# Plasmodium berghei PBANKA_0938500, Succinate--CoA ligase [ADP-forming] subunit alpha, mitochondrial

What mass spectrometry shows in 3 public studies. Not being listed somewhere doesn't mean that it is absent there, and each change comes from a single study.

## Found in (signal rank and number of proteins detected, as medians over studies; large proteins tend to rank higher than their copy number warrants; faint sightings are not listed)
schizonts  #200 of 1800 (1 study)
zygotes  #300 of 1200 (1 study)
salivary gland (Anopheles gambiae with Plasmodium berghei)  #1200 of 3000 (1 study)